Skeleton-binding protein 1 (PF3D7_0501300), Plasmodium falciparum

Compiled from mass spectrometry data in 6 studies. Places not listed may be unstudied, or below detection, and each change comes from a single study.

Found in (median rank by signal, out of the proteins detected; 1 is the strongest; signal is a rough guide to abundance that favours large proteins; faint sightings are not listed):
• cultured cells (Plasmodium falciparum with Homo sapiens); no. 76 of 2500 (1 study)
• asexual blood stage (Plasmodium falciparum with Homo sapiens); no. 170 of 5900 (1 study)
• cultured cells; no. 260 of 3500 (3 studies, 76 to 390)
• gametocytes; no. 300 of 4300 (1 study)

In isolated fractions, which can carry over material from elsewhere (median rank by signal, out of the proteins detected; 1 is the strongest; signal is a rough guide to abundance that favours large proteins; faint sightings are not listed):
• gametocytes, 35-45% sucrose fraction; no. 320 of 1700 (1 study)
• gametocytes, 45-60% sucrose fraction; no. 380 of 1700 (1 study)
• gametocytes, 25-35% sucrose fraction; no. 420 of 1600 (1 study)